== Gnptg protein (Gnptg) in Rattus norvegicus ==

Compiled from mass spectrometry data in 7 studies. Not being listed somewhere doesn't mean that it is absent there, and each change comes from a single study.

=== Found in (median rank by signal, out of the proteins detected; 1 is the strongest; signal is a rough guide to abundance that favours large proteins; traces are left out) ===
neurointermediate lobe of pituitary: #2500 of 7400 (2 studies, 2400 to 2700)
submandibular gland: #2600 of 4700 (1 study)
frontal cortex: #4000 of 6700 (1 study)
bone marrow mesenchymal stromal cells: #4800 of 7300 (1 study)

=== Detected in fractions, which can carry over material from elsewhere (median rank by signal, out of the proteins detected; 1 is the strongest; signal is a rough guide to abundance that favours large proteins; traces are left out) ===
cultured neuronal cells, culture medium: #810 of 2900 (1 study)

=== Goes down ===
3 days of differentiation vs undifferentiated myoblasts, in membrane-enriched fraction of rat L6 myoblast cell line differentiated into myotubes: 1.5-fold (n=3)
7-day myotubes vs undifferentiated myoblasts, in membrane-enriched fraction of rat L6 myoblast cell line differentiated into myotubes: 1.9-fold (n=3)